5568431 (Ion transport domain-containing protein) in Aedes aegypti [A0A1S4FES5]

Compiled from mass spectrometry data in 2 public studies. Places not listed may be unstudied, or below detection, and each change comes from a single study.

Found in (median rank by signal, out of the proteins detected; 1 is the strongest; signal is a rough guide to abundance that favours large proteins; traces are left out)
Aag-2 cells (Aedes aegypti with Chikungunya virus) [rank 510 of 1300 (1 study)]
Aag-2 cells [rank 620 of 1400 (1 study)]
testis (Aedes aegypti with Wolbachia pipientis) [rank 1400 of 2400 (1 study)]

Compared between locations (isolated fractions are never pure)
early embryo vs testis — Aedes aegypti — quantified only in testis (n=3)